## Oryza sativa Os08g0224700 26S proteasome non-ATPase regulatory subunit 1 homolog

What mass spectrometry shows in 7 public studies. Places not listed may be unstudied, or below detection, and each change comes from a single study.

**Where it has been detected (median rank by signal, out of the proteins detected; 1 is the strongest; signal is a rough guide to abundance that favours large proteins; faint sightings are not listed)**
• shoot [rank 840 of 4300 (1 study)]
• shoot (Oryza sativa with Rhizoctonia solani) [rank 840 of 4300 (1 study)]
• seed [rank 1000 of 6000 (1 study)]
• seedling [rank 1000 of 4200 (1 study)]
• leaf [rank 1600 of 7700 (4 studies, 820 to 6200)]

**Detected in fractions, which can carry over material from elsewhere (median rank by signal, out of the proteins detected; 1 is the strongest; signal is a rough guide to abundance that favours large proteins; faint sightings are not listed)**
• leaf, plasma membrane [rank 170 of 2000 (1 study)]
• leaf sheath, plasma membrane [rank 570 of 1900 (1 study)]